PRPF19 (Pre-mRNA processing factor 19) in Chlorocebus sabaeus

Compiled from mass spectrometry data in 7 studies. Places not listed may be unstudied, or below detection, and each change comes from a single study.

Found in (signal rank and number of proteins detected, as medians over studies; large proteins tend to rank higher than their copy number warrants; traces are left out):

- COS-7 cells — #260 of 7900 (1 study)
- Vero E6 cells (Chlorocebus sabaeus with Severe acute respiratory syndrome coronavirus 2) — #490 of 2900 (6 studies, 360 to 770)
- Vero E6 cells — #1100 of 5100 (2 studies, 950 to 1300)